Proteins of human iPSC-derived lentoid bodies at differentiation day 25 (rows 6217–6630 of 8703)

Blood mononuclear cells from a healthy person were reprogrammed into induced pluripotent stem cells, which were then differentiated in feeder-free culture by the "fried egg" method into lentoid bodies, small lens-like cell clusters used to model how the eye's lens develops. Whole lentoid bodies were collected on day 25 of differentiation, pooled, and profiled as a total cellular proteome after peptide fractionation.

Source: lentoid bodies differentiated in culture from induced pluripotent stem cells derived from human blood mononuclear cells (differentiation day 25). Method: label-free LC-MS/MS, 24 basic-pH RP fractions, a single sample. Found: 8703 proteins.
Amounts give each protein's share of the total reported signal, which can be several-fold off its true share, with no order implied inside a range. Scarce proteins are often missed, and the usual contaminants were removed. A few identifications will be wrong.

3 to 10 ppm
ABCB10
ABL2
ABT1
ACCS
ACTR5
ACVR1
AHCYL2
AKAP11
AKR1C3
ALG10/ALG10B
AMN1
AMZ2
ANKRD40
ANLN
ANOS1
AP4B1
AP5M1
ARGLU1
ARHGEF5
ARMC5
ARSK
ATAT1
ATG101
ATG13
ATOSA
ATP11B
B4GALT4
BAG4
BLTP2
BLTP3B
C14orf119
C19orf47
C6orf47
CACNA2D2
CAMSAP3
CARNMT1
CBX8
CCDC174
CCDC32
CCND1
CD320
CDC42EP3
CDC42EP5
CDK5RAP2
CENPF
CEP350
CEP63
CFAP410
CHAF1B
CHMP2A
CHRAC1
CHSY3
CLASRP
CLDND1
CLGN
CLMP
CLP1
CLYBL
CMTR2
CNNM3
COQ3
CRADD
CROT
CRTC3
CSNK1E
CSNK1G2
CTBS
CTDSP1
CTNND2
DAAM2
DACT3
DALRD3
DCAF11
DDA1
DDX28
DERPC
DIP2C
DMAC2
DNAJB2
DPF3
DPPA4
DTNB
DTX3
DUSP19
DUSP9
DYNC2I1
EDNRA
EEIG2
EFCAB14
EI24
EIF4EBP2
ELAPOR2
ELOA
ELOVL5
ENGASE
EPG5
ERCC6
ERVH48-1
EXT1
F2R
F3
FAM177A1
FAM193A
FAR1
FASTK
FASTKD1
FASTKD2
FBXL20
FBXO17
FBXO42
FBXW11
FERRY3
FGD5
FIZ1
FLYWCH2
FTSJ1
FURIN
GABPB1
GALNT18
GALNT4
GAS1
GBA2
GEMIN6
GIGYF1
GIMAP1
GINS1
GLCCI1
GLMP
GMPR
GORAB
GPALPP1
GPATCH2
GPD1
GRAMD4
GRK6
HECW2
HIGD1A/HIGD1C
HOMEZ
HOXA10
HOXA13
HPGD
HPS5
HSD17B8
IBTK
IFNGR1
IFT70A
IFT88
IGLON5
ING1
INIP
INPP5K
INTS15
IRAK1
IRF9
ISCA2
ITFG1
ITGB3
KAT2A
KBTBD11
KDELR3
KIAA0930
KIF20A
KIF23
KIF7
KLF13
KLHL11
KLHL14
KLHL7
KPTN
KRAS
L1RE1
L3MBTL2
LAPTM4B
LARP6
LATS1
LCMT2
LIMS2
LMOD1
LRIF1
LRIG2
LRRTM4
LY75
LYSMD1
MACO1
MAFG/MAFK
MAN2B2
MAP3K11
MAPKAPK3
MARF1
MB21D2
MBIP
MBLAC2
MCL1
MEA1
MED13
MED21
MEF2D
METTL15
METTL2A/METTL2B
MICALL2
MICU2
MLF2
MLLT1
MPC2
MRPL18
MRPL34
MRPL55
MRPS14
MRPS33
MSANTD2
MSL3
MT-ND5
MTMR14
MYO19
MYO5B
NADK
NCOA2
NDUFA3
NDUFAF1
NDUFAF7
NDUFB6
NFIC
NFKBIA
NFX1
NKAP
NMI
NMT2
NOPCHAP1
NPR2
NPRL3
NR2C2
NSL1
NSMCE2
NUDT8
OARD1
OLFM3
OPHN1
OSCP1
OSGEPL1
PACC1
PARD3B
PCDH17
PCMTD1
PDE1A
PDZK1/PDZK1P1
PEDS1
PEX6
PHYH
PIAS1
PIGX
PITX2
PKIA
PKP1
PLCB4
PLCD3
PLPP3
PNISR
PNMA1
PPHLN1
PPP2R2D
PPP3CC
PRDM2
PRNP
PRPF40B
PSMB10
PTBP2
PTPN21
PTPRF
PTRH1
PUS7L
QRSL1
R3HCC1
R3HDM1
RAB17
RAB28
RAB30
RAB43
RAB6B
RAD1
RAD17
RANBP10
RASSF2
RCOR3
RDH10
RFXANK
RIC8B
RIN1
RLF
RMND5A
RNASEL
RND3
RNF168
RNF170
RNF41
ROR1
RP9
RPAIN
RPP25
RPS6KC1
RTF2
RWDD2B
SAC3D1
SAP18
SAP30
SDR39U1
SEC61A2
SEC62
SEMA7A
SERPINB2
SFN
SIRT1
SIRT6
SLC15A4
SLC1A4
SLC22A17
SLC22A3
SLC25A46
SLC2A6
SLC31A1
SLC35C1
SLC39A11
SLC4A2
SLC7A1
SLC9A9
SMAD1
SMURF2
SNX13
SPDL1
SPOP
ST3GAL2
ST6GALNAC5
STC1
STEEP1
STON2
STRADA
STX17
SYNJ1
SYNPO2
SYT1/SYT2
SYTL4
SZT2
TADA1
TAF5L
TAOK3
TAP2
TBC1D16
TBC1D20
TBL1X/TBL1Y
TBX2
TDG
TDP2
TEAD3
TFAP4
TFB1M
TFB2M
TGFBR1
TK1
TMEM120A
TMEM147
TMEM177
TMEM26
TMEM39A
TMEM41A
TMEM50A
TMEM63A
TMEM68
TMOD1
TNFAIP6
TNRC6A
TOP3B
TPRN
TRAF3
TRANK1
TRAPPC2L
TRNAU1AP
TSPYL5
TTC33
TTPAL
TULP3
TUT1
TYW1
UBE2J2
UBE2Q2
UBTD2
UQCC1
URM1
USP3
USP36
USP40
UVRAG
WBP4
WDR19
WDR73
WNT3A/WNT3
WRAP53
WWTR1
XPO6
XPR1
XYLT2
YIPF5
YY2
ZCCHC17
ZFAND2B
ZFAND6
ZFC3H1
ZFHX4
ZFP36L2
ZFP91
ZFYVE19
ZMAT2
ZNF316
ZNF385A
ZNF740
ZWILCH